**Homo sapiens PARP6 – Protein mono-ADP-ribosyltransferase PARP6**

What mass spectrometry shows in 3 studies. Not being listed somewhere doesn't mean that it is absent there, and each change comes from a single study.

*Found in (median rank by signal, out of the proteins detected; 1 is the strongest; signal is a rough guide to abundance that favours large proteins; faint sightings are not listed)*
- IMR-32 cells: #1400 of 3200 (1 study)

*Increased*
- day 2 vs day 0 of neuronal differentiation, in H9 human embryonic stem cells differentiating into induced neurons by NGN2 induction: 2.5× (n=2)
- day 4 vs day 0 of neuronal differentiation, in H9 human embryonic stem cells differentiating into induced neurons by NGN2 induction: 4× (n=2)
- day 6 vs day 0 of neuronal differentiation, in H9 human embryonic stem cells differentiating into induced neurons by NGN2 induction: 6.1× (n=2)
- day 8 vs day 0 of neuronal differentiation, in H9 human embryonic stem cells differentiating into induced neurons by NGN2 induction: 7.2× (n=2); this study has 2 more such comparisons

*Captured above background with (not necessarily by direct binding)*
- N-terminally FLAG-HA-tagged FAM98A pull-down vs parental cells without construct, in anti-FLAG pull-downs from human HEK Flp-In T-REx 293 cells: 2.1× (n=3)